IGFBP6 – Insulin like growth factor binding protein 6 in Canis lupus

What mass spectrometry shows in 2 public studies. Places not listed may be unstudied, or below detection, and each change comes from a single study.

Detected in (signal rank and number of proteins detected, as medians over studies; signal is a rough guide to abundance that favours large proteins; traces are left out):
cerebrospinal fluid — #110 of 1000 (1 study)

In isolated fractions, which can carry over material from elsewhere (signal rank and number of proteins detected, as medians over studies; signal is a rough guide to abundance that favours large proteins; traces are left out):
cerebrospinal fluid, SEC fraction 5 — #220 of 1200 (1 study)
adipose-derived mesenchymal stem cells, culture medium — #180 of 770 (1 study)
cerebrospinal fluid, depleted of abundant proteins — #300 of 1100 (1 study)

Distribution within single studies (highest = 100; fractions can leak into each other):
fractions of cerebrospinal fluid: whole 100, SEC fraction 5 20, depleted of abundant proteins 14, extracellular vesicles 7, down to SEC fraction 4 6

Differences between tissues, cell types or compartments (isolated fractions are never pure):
SEC fraction 3 (EV-enriched) vs intact CSF, in pooled cerebrospinal fluid from dogs: 13× lower (n=3)
SEC fraction 3 vs SEC fraction 5, in pooled cerebrospinal fluid from dogs: 3.6× lower (n=3)